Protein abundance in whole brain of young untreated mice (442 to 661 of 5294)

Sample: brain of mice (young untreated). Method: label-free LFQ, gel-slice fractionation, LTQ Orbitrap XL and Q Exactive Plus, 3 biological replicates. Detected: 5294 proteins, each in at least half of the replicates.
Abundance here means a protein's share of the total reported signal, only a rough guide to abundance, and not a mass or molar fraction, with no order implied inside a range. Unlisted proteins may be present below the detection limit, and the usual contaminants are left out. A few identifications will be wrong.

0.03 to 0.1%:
Atl1
Atp5mf
Auh
Cox5a
Cox6c
Csrp1
Ddt
Dpp10
Etfa
Git1
Gphn
Gstm5
Hint1
Hnrnpk
Idh2
Madd
Map1lc3b
Mapre3
Mpp2
Mthfd1
Napg
Ncam2
Pcdh1
Phgdh
Prkce
Psmb1
Ptk2b
Rida
Sars1
Sgip1
Srgap3
Syngr1
Tln1
Vcl

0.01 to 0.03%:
Abr
Acaa2
Acadl
Aco1
Acot13
Acsbg1
Actbl2
Ahcy
Ak4
Akr1b1
Aldh6a1
Aldh7a1
Ank3
Ap1g1
Arhgap1
Arhgef2
Arpc5l
Asap1
Atcay
Atic
Atp5me
Atp8a1
Bag6
Bpnt1
Cadm2
Capzb
Cask
Cdk5
Cend1
Cisd1
Clta
Cndp2
Cotl1
Cox5b
Cplx1
Cpne6
Ctnnd2
Ctsd
Cttn
Cul5
Cyb5b
Cyc1
Dars1
Dbn1
Dctn2
Ddb1
Dlg1
Dlg3
Dlst
Dstn
Dync1li1
Dynlrb1
Echs1
Eif4a2
Eif4g1
Eif4h
Eif5a
Elob
Epn1
Etfb
Fabp5
Gad1
Gars1
Gcn1
Ggt7
Glod4
Gltp
Gmfb
Gnaq
Gpd1
Gpd1l
Gprin1
Gripap1
Gsta4
Gucy1b1
Hadhb
Hip1r
Hpcal4
Hras
Hsd17b10
Htt
Huwe1
Iars1
Idh1
Idh3g
Inpp4a
Ipo7
Iqsec1
Itpr1
Itsn1
Khsrp
Kif1a
Kif5b
Lap3
Lars1
Letm1
Lgi1
Lin7a
Lta4h
Mag
Map1lc3a
Mink1
Mtatp8
Mtcl3
Mtpn
Nceh1
Ncl
Ndufa13
Ndufa8
Nipsnap1
Nipsnap2
Ola1
Osbpl1a
P4hb
Pafah1b2
Palm
Pals2
Pclo
Pde1b
Pdxp
Pgrmc1
Phf24
Phyhip
Pip4k2b
Plxna4
Ppa1
Ppib
Ppp1r1b
Ppp1r7
Ppp2cb
Ppp2r2a
Ppp2r5d
Ppp3cb
Prdx4
Prxl2a
Psma1
Psma2
Psma6
Psmb2
Psmb4
Psmb5
Psmd1
Psmd3
Ptpn11
Pura
Rab1b
Rab3c
Rab3gap1
Rab3gap2
Rab5a
Rap1a
Rap1gap
Rapgef2
Rplp2
Rps13
Rps18
Rps4x
Rps9
Rufy3
Scn2a
Scrn1
Septin9
Sfxn3
Slc25a11
Slc32a1
Spr
Srr
Syngap1
Taldo1
Thop1
Tppp3
Trio
Tst
Ugp2
Uqcrb
Uqcrc1
Uqcrfs1
Uqcrq
Uso1
Usp7
Vapa
Vat1
Vcpip1
Vdac2
Xpo1
Yars1